Pseudomonas aeruginosa PA14_67050 Putative amino acid ABC transporter, periplasmic amino acid-binding protein [A0A0H2ZIR8]

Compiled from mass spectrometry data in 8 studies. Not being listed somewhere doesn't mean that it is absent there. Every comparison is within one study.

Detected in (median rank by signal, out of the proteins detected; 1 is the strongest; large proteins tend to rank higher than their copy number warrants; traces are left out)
pellicle biofilm; #130 of 1800 (1 study)
cultured cells; #430 of 2500 (8 studies, middle half 360 to 500)

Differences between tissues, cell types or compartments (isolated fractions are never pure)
polyphosphate granule-enriched pellet vs whole cell lysate — Pseudomonas aeruginosa UCBPP-PA14 cells grown in minimal medium — quantified only in Whole lysate (n=2)